**ribD Riboflavin biosynthesis protein RibD in Pseudomonas putida**

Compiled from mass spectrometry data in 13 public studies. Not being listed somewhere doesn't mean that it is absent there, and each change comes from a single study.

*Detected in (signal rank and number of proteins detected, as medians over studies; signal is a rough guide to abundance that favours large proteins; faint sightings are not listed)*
- cultured cells; #1000 of 1900 (13 studies, middle half 940 to 1200)

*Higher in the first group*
- gacA deletion vs parent strain — engineered Pseudomonas putida KT2440 strain 2162 cells — 1.5-fold (n=4)

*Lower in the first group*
- CRISPRi PP_0812+PP_0813 vs control strain — Pseudomonas putida KT2440 CRISPRi strains engineered for isoprenol production — 2.5-fold (n=3)